Pseudomonas putida Aconitate isomerase (prpF)

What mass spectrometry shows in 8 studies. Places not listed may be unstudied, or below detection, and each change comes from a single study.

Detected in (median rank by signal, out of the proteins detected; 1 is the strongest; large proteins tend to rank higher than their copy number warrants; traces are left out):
• cultured cells  rank 800 of 2100 (8 studies, middle half 690 to 940)

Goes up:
• acetate vs glucose as sole carbon source [rhamnolipid-producing Pseudomonas putida JAG1 (KT2440 derivative) cells grown in M9 mineral medium]: 1.6× (n=5)

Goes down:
• isoprenol vs no isoprenol [Pseudomonas putida KT2440 strain HGL0500 cultured in M9 glucose medium]: 1.7× (n=3)
• isoprenol vs no isoprenol [Pseudomonas putida KT2440 strain HGL0638 cultured in M9 glucose medium]: 1.6× (n=3)
• CRISPRi PP_0368+PP_0437 vs control strain [Pseudomonas putida KT2440 CRISPRi strains engineered for isoprenol production]: 1.7× (n=3)
• CRISPRi PP_0368+PP_0751+PP_0812+PP_0815 vs control strain [Pseudomonas putida KT2440 CRISPRi strains engineered for isoprenol production]: 1.5× (n=3)
• CRISPRi PP_0368+PP_0751+PP_4189 vs control strain [Pseudomonas putida KT2440 CRISPRi strains engineered for isoprenol production]: 2.5× (n=3)
• CRISPRi PP_0368+PP_0812+PP_0813+PP_0815 vs control strain [Pseudomonas putida KT2440 CRISPRi strains engineered for isoprenol production]: 2.1× (n=3); this study has 5 more such comparisons